# Kanadaptin (SLC4A1AP) in Homo sapiens [Q9BWU0] (entries 1 to 216 of 648)

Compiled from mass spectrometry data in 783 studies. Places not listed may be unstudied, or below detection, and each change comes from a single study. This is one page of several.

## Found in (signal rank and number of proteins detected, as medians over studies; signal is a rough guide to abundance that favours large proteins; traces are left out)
* placenta barrier model	rank 520 of 7000 (1 study)
* NB1 cells	rank 680 of 8300 (2 studies, 190 to 1200)
* OCI-Ly1 cells	rank 870 of 7900 (1 study)
* RC-K8 cells	rank 970 of 7800 (1 study)
* NCI-H1568 cells	rank 980 of 7200 (1 study)
* mammary epithelial and breast cancer cell lines	rank 860 of 4300 (1 study)
* 1321N1 cells	rank 1400 of 11000 (1 study)
* NALM-6 cells	rank 1200 of 8100 (1 study)
* SK-MEL-28 cells	rank 1400 of 11000 (1 study)
* HaCaT cells (Homo sapiens with Human alphaherpesvirus 1)	rank 1100 of 5800 (1 study)
* osteosarcoma cells	rank 1200 of 7100 (1 study)
* SNU-423 cells	rank 1200 of 6600 (1 study)
* fibroblasts (Homo sapiens with Human betaherpesvirus 5)	rank 1200 of 6900 (1 study)
* MAST109 cells	rank 1400 of 8700 (1 study)
* NCI-H929 cells	rank 1400 of 8500 (1 study)
* HFFF-TERT fibroblasts (Homo sapiens with human cytomegalovirus)	rank 1300 of 7300 (1 study)
* TIG-3 cells	rank 1300 of 6700 (1 study)
* giant cell tumor of bone cells	rank 1400 of 7000 (1 study)
* VL-17A cells	rank 1300 of 6100 (1 study)
* HCCLM3 cells	rank 1300 of 5800 (1 study)
* MDA-MB-231-LM2 cells	rank 1300 of 5600 (1 study)
* trophectoderm-like cells	rank 1600 of 8600 (1 study)
* HK-2 cells (Homo sapiens with Severe acute respiratory syndrome coronavirus 2)	rank 1100 of 4300 (1 study)
* AC16 cells (Homo sapiens with Severe acute respiratory syndrome coronavirus 2)	rank 1100 of 4400 (1 study)
* Hep3B2.1-7 cells	rank 1400 of 6600 (1 study)
* HT-1080 cells	rank 1600 of 8200 (3 studies, 610 to 2700)
* D283 Med cells	rank 1700 of 9600 (1 study)
* ovarian clear cell carcinoma cells	rank 1400 of 6100 (1 study)
* SUM159PT cells	rank 1400 of 6000 (4 studies, 1300 to 2700)
* HFFF-TERT fibroblasts (Homo sapiens with Human betaherpesvirus 5)	rank 1600 of 7000 (2 studies, 1500 to 1600)
* tumor pericytes	rank 1400 of 5600 (1 study)
* testis	rank 1400 of 5700 (1 study)
* skeletal muscle	rank 1300 of 4600 (2 studies, 360 to 2200)
* T-ALL cells	rank 1600 of 7500 (1 study)
* pancreatic cancer cell lines	rank 1100 of 3500 (1 study)
* embryoid bodies	rank 1600 of 7200 (1 study)
* SK-BR-3 cells	rank 1500 of 5700 (2 studies, 1300 to 1600)
* bone marrow mesenchymal stem cells	rank 1600 of 7100 (1 study)
* SEM cells	rank 1800 of 8100 (1 study)
* Flp-In T-REx 293 cells	rank 1800 of 8300 (1 study)
* SNU-C5 cells (Homo sapiens with Escherichia coli)	rank 1900 of 9100 (1 study)
* HMC3 cells	rank 1800 of 8100 (2 studies, 1300 to 2300)
* SaOS-2 cells	rank 1700 of 7000 (1 study)
* cultured breast cell line	rank 1700 of 6900 (1 study)
* mammary xenograft tumor (Homo sapiens with Mus musculus)	rank 1800 of 8100 (1 study)
* SNU-C5 cells	rank 1800 of 8000 (1 study)
* LS180 cells	rank 2100 of 11000 (1 study)
* HAP1 cells	rank 1700 of 7000 (12 studies, middle half 1200 to 2100)
* A549 cells (Homo sapiens with Human adenovirus C serotype 5)	rank 1500 of 5600 (1 study)
* HFFF-TERT fibroblasts	rank 1700 of 6900 (2 studies, 1600 to 1800)
* SeAx cells	rank 1200 of 3500 (1 study)
* JJN-3 cells	rank 1900 of 8400 (1 study)
* SK-N-BE(2) cells (Homo sapiens with Human alphaherpesvirus 3)	rank 1600 of 5600 (1 study)
* SU.86.86 cells	rank 1900 of 7900 (1 study)
* CHME3 cells	rank 1300 of 3800 (1 study)
* HFFF-TERT fibroblasts (Homo sapiens with Vaccinia virus)	rank 1800 of 6900 (2 studies, 1700 to 1900)
* RKO cells	rank 1600 of 5600 (8 studies, middle half 1500 to 1900)
* neuroblastoma cells	rank 1300 of 3800 (1 study)
* SCC13 cells	rank 1400 of 4400 (1 study)
* KBM-7 cells	rank 1900 of 7500 (1 study)
* SKOV3-IP1 cells	rank 1700 of 6300 (1 study)
* MDA-MB-468 cells	rank 1700 of 6200 (4 studies, 1100 to 2100)
* HaCaT cells	rank 2000 of 8400 (3 studies, 1100 to 3400)
* GP2d cells	rank 1800 of 6200 (1 study)
* KM12L4a cells	rank 1700 of 5600 (1 study)
* Mast97 cells	rank 2100 of 8700 (1 study)
* JeKo-1 cells	rank 1700 of 5500 (1 study)
* HL-60 cells	rank 1700 of 5700 (3 studies, 1100 to 2600)
* HFFF2 cells (Homo sapiens with Human betaherpesvirus 5)	rank 1900 of 6800 (1 study)
* lymphoma cell lines	rank 2200 of 9100 (1 study)
* Ramos cells	rank 1900 of 6600 (3 studies, 1800 to 3000)
* luminal progenitor cells	rank 1800 of 5800 (1 study)
* KCNR cells	rank 2100 of 8700 (1 study)
* EBC-1 cells	rank 1900 of 7100 (1 study)
* cancer cell lines	rank 1900 of 6900 (2 studies, 1700 to 2100)
* RERF-LC-KJ cells	rank 1300 of 3300 (1 study)
* cervical squamous cell carcinoma cells	rank 1900 of 6300 (1 study)
* NB4 cells	rank 1800 of 6000 (1 study)
* stem cell-derived cerebral organoids	rank 1700 of 5600 (1 study)
* OCI-AML2 cells	rank 1700 of 5200 (2 studies, 1200 to 2200)
* SIG-M5 cells	rank 1800 of 5800 (1 study)
* A-498 cells	rank 1700 of 5300 (2 studies, 1700 to 1800)
* A549-ACE2 cells	rank 1800 of 5700 (3 studies, 1500 to 2500)
* hESC-derived organoids	rank 2000 of 7200 (1 study)
* naive pluripotent stem cells	rank 1600 of 4300 (1 study)
* 293T cells (Homo sapiens with Severe acute respiratory syndrome coronavirus 2)	rank 2100 of 7600 (1 study)
* glioblastoma cells	rank 2100 of 7200 (3 studies, 2000 to 4500)
* SW620 cells	rank 2000 of 6700 (4 studies, 620 to 3400)
* ERα-CALUX cells	rank 1700 of 4700 (1 study)
* Hs 578T cells	rank 1800 of 5600 (2 studies, 1200 to 2500)
* 451Lu cells	rank 1500 of 4000 (1 study)
* PL-21 cells	rank 1800 of 5700 (1 study)
* A549-ACE2 cells (Homo sapiens with Severe acute respiratory syndrome coronavirus 2)	rank 1800 of 5700 (3 studies, 1600 to 2500)
* H441 cells	rank 2100 of 7600 (3 studies, 890 to 3800)
* HEK293T cells	rank 1800 of 5400 (42 studies, middle half 1400 to 2400)
* SW1990 cells	rank 2100 of 7000 (1 study)
* H1792 cells	rank 1300 of 2900 (1 study)
* T47D cells	rank 1800 of 5600 (5 studies, 1100 to 2700)
* MCF-7 cells	rank 1900 of 5600 (24 studies, middle half 1500 to 2200)
* LM2 cells	rank 2100 of 7400 (1 study)
* 1BR3-hTERT cells	rank 2100 of 7400 (1 study)
* KYSE-270 cells	rank 2300 of 8300 (1 study)
* A549-hACE2 cells (Homo sapiens with Severe acute respiratory syndrome coronavirus 2)	rank 2100 of 6700 (1 study)
* SK-N-BE(2) cells	rank 2000 of 6600 (2 studies, 1700 to 2400)
* A549-hACE2 cells	rank 2100 of 6700 (1 study)
* SET-2 cells	rank 1900 of 5900 (1 study)
* QBI-293 cells	rank 2100 of 7000 (1 study)
* LNCaP AI cells	rank 2100 of 6700 (1 study)
* fibroblasts (Homo sapiens with human cytomegalovirus)	rank 2100 of 6600 (1 study)
* MEL202 R625G-DEG cells	rank 2300 of 7900 (1 study)
* U-87 MG cells	rank 2300 of 7900 (2 studies, 2000 to 2500)
* A431 cells	rank 2300 of 8000 (2 studies, 1500 to 3100)
* NCI-H2030 cells	rank 1900 of 5600 (2 studies, 1600 to 2300)
* iPSC-derived neural cells	rank 2300 of 8300 (1 study)
* T2 cells	rank 1800 of 4700 (1 study)
* SQ20B cells	rank 1500 of 3200 (1 study)
* AC16 cells	rank 2100 of 6500 (2 studies, 2000 to 2200)
* KMS-34 cells	rank 1800 of 4700 (1 study)
* kidney tubular epithelial cells	rank 2500 of 9200 (1 study)
* NCI-H292 cells	rank 2000 of 6000 (1 study)
* HLE-B3 cells	rank 1800 of 4600 (1 study)
* Caco-2 cells (Homo sapiens with Severe acute respiratory syndrome coronavirus 2)	rank 1900 of 5100 (4 studies, 1200 to 3000)
* 293T cells	rank 1900 of 5400 (2 studies, 1700 to 2100)
* MD55A3 cells	rank 2300 of 7700 (1 study)
* U1 cells (Homo sapiens with Human immunodeficiency virus 1)	rank 2100 of 6400 (1 study)
* HepG2 cells	rank 2100 of 6400 (18 studies, middle half 1600 to 2400)
* MDA-MB-231 cells	rank 1900 of 5100 (25 studies, middle half 1600 to 2700)
* bladder cancer cell lines	rank 1900 of 4900 (1 study)
* MNT-1 cells	rank 2000 of 5800 (2 studies, 1400 to 2700)
* OVCAR-8 cells	rank 2100 of 6300 (2 studies, 1300 to 2900)
* TEX cells	rank 2200 of 6800 (1 study)
* epithelial cells	rank 1400 of 2900 (1 study)
* hematopoietic stem cells	rank 1600 of 3500 (1 study)
* DU145 cells	rank 2100 of 6200 (2 studies)
* KG-1a cells	rank 2100 of 6000 (1 study)
* MM6 cells	rank 2100 of 5900 (1 study)
* KARPAS-45 cells	rank 1600 of 3400 (1 study)
* RPMI-8226 cells	rank 2100 of 6200 (2 studies, 1400 to 2900)
* Flp-In 293 cells	rank 2400 of 7700 (1 study)
* SW480 cells	rank 2300 of 6900 (7 studies, 1700 to 3300)
* BT-549 cells	rank 2300 of 7000 (3 studies, 1400 to 3000)
* KM12 cells	rank 2000 of 5500 (2 studies, 1500 to 2500)
* K562 cells	rank 2100 of 6100 (21 studies, middle half 1900 to 2600)
* Huh7 cells (Homo sapiens with Severe acute respiratory syndrome coronavirus 2)	rank 2100 of 5900 (2 studies, 1500 to 2700)
* OMM2.3 cells	rank 1600 of 3300 (1 study)
* HEK293 cells	rank 2200 of 6500 (40 studies, middle half 1800 to 2900)
* MM.1S cells	rank 2100 of 5600 (6 studies, 1300 to 3500)
* Mono-Mac-6 cells	rank 2100 of 6000 (1 study)
* A549 cells	rank 2200 of 6400 (24 studies, middle half 1800 to 2600)
* MelJuSo cells	rank 2300 of 6700 (1 study)
* A549 cells (Homo sapiens with Influenza A virus)	rank 2300 of 7100 (4 studies, 1400 to 4900)
* osteoblasts	rank 2300 of 7100 (1 study)
* GSC456 glioblastoma stem cells	rank 2300 of 7000 (1 study)
* BLM cells	rank 2500 of 7700 (1 study)
* iPSC-derived endothelial cells	rank 2300 of 6700 (1 study)
* OCI-AML3 cells	rank 2000 of 5200 (2 studies, 1400 to 2700)
* RS4;11 cells	rank 2100 of 5800 (1 study)
* Calu-3 cells (Homo sapiens with Severe acute respiratory syndrome coronavirus 2)	rank 2400 of 7400 (3 studies, 2300 to 3900)
* LS1034 cells	rank 2500 of 7900 (1 study)
* monocytes	rank 1800 of 3900 (1 study)
* iPSC-derived neuronal cells	rank 2500 of 7600 (1 study)
* U937 cells	rank 2100 of 5400 (6 studies, 1500 to 2400)
* KG-1 cells	rank 2200 of 6000 (1 study)
* THP-1 cells	rank 2200 of 5900 (13 studies, middle half 2000 to 2300)
* Jurkat cells	rank 2300 of 6500 (14 studies, middle half 1800 to 2600)
* SKM-1 cells	rank 2200 of 6000 (1 study)
* dentate gyrus	rank 2000 of 4900 (1 study)
* mesenchymal stem cells	rank 2400 of 6900 (2 studies, 1600 to 3100)
* SK-N-SH cells (Homo sapiens with Severe acute respiratory syndrome coronavirus 2)	rank 1900 of 4600 (1 study)
* U2OS cells	rank 2200 of 5900 (16 studies, middle half 1700 to 2500)
* OPM-2 cells	rank 2600 of 8100 (1 study)
* SW48 cells	rank 1700 of 3400 (1 study)
* cultured cancer cells	rank 2600 of 8300 (1 study)
* OV81.2 cells	rank 2500 of 7200 (1 study)
* ML-2 cells	rank 2200 of 5800 (1 study)
* EOL-1 cells	rank 2200 of 5900 (1 study)
* HMy2.C1R cells	rank 2600 of 7700 (1 study)
* embryonic stem cells	rank 2600 of 8100 (4 studies, 2000 to 3300)
* C-28/I2 cells	rank 1800 of 3800 (1 study)
* BeWo b30 cells	rank 1900 of 4000 (1 study)
* A375 cells	rank 2300 of 6100 (11 studies, middle half 1800 to 2700)
* AMO-1 cells	rank 1800 of 3900 (2 studies, 1300 to 2400)
* HEL92.1.7 cells	rank 2200 of 5800 (1 study)
* Kasumi-1 cells	rank 2000 of 4500 (3 studies, 1800 to 3100)
* LPS141 cells	rank 2400 of 6600 (1 study)
* ACHN cells	rank 1700 of 3400 (1 study)
* LP-1 cells	rank 2700 of 8100 (1 study)
* PLB-985 cells	rank 2300 of 5900 (1 study)
* glioma stem cells	rank 2700 of 8500 (2 studies, 1900 to 3500)
* renal proximal tubular epithelial cells (Homo sapiens with BK polyomavirus)	rank 2600 of 7500 (1 study)
* prostate cancer cells	rank 2700 of 8400 (2 studies, 2600 to 2900)
* ABC-1 cells	rank 1700 of 3300 (1 study)
* RPE1 cells	rank 1900 of 4200 (2 studies, 1400 to 2500)
* HCT116 cells	rank 2200 of 5600 (30 studies, middle half 1900 to 2500)
* urothelial cells	rank 2600 of 7500 (1 study)
* OCI-AML5 cells	rank 2300 of 5900 (1 study)
* SK-MEL-2 cells	rank 2400 of 6600 (1 study)
* dermal microvascular endothelial cells	rank 2500 of 6700 (2 studies, 1800 to 3100)
* fibroblasts	rank 2600 of 7300 (3 studies, 2300 to 3000)
* HCT-15 cells	rank 2300 of 5900 (2 studies, 2000 to 2700)
* EGI-1 cells	rank 2300 of 5800 (1 study)
* SK-MEL-147 cells	rank 2700 of 8000 (1 study)
* COR-L24 cells	rank 2800 of 8500 (1 study)
* HUVEC-CS cells	rank 2400 of 5900 (1 study)
* astrocytes (Homo sapiens with Human immunodeficiency virus 1 with Severe acute respiratory syndrome coronavirus 2)	rank 2300 of 5600 (1 study)
* Ewing sarcoma xenograft tumors (Homo sapiens with Mus musculus)	rank 2300 of 5600 (1 study)
* foreskin fibroblasts	rank 2600 of 7200 (1 study)
* SD-1 cells	rank 2300 of 5700 (1 study)
* HT-29 cells	rank 2700 of 7500 (5 studies, 980 to 4900)
* MOLT-4 cells	rank 2300 of 5600 (2 studies, 1900 to 2700)
* OVCAR-3 cells	rank 2900 of 8700 (2 studies)
* P12-ICHIKAWA cells	rank 1800 of 3300 (1 study)
* HPB-ALL cells	rank 1800 of 3200 (1 study)
* TT cells	rank 2800 of 8100 (1 study)
* Ishikawa cells	rank 2300 of 5400 (2 studies, 1900 to 2700)
* renal proximal tubular epithelial cells	rank 2700 of 7500 (1 study)